**MRPL13 (Mitochondrial ribosomal protein L13) in Chlorocebus sabaeus [A0A0D9REA3]**

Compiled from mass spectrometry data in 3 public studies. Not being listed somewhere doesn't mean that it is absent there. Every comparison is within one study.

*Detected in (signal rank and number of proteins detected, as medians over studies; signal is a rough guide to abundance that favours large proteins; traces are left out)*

- COS-7 cells — #1400 of 7900 (1 study)
- Vero E6 cells (Chlorocebus sabaeus with Severe acute respiratory syndrome coronavirus 2) — #1700 of 5300 (2 studies, 550 to 2800)
- Vero E6 cells — #2800 of 6100 (1 study)